# rsf1b.1 (Remodeling and spacing factor 1b, tandem duplicate 1), Danio rerio

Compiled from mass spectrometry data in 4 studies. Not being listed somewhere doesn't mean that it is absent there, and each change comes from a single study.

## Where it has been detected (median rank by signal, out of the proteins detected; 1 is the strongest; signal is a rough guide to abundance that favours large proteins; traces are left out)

- larva; rank 3000 of 6000 (1 study)
- embryo; rank 3900 of 5700 (2 studies, 2700 to 5100)
- larval trunk; rank 4200 of 6800 (1 study)